# SUMO-conjugating enzyme SCE1 (SCE1), Arabidopsis thaliana

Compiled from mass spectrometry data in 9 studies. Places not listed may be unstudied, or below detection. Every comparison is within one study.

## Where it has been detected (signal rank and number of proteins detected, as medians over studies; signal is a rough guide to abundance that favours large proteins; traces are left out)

• mature pollen [#590 of 3700 (1 study)]
• rosette [#1300 of 2500 (1 study)]
• root [#3300 of 6200 (2 studies, 2400 to 4100)]
• whole plant [#3700 of 7700 (2 studies, 3300 to 4100)]

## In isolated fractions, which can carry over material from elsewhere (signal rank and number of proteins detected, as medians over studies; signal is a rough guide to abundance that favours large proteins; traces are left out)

• cell suspension culture, soluble fraction [#550 of 6000 (1 study)]

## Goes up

• carbon starvation vs control with carbon, in atg5 knockout [Arabidopsis thaliana plants]: 1.7-fold (n=4)
• carbon starvation vs control with carbon, in atg7 knockout [Arabidopsis thaliana plants]: 1.6-fold (n=4)
• carbon starvation vs control with carbon, in atg8 nine-gene mutant [Arabidopsis thaliana plants]: 2.3-fold (n=4)

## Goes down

• lon1-1 mutant vs wild type Col-0 [8-day-old dark-grown seedlings of Arabidopsis thaliana]: 1.8-fold (n=3)

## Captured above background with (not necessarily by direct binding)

• SCE1-mVenus pull-down vs VAM3-mVenus and SHR-mVenus negative-control pull-downs [anti-GFP pull-downs from Arabidopsis thaliana root cultures expressing SCE1-mVenus]: quantified only in SCE1 control (n=3)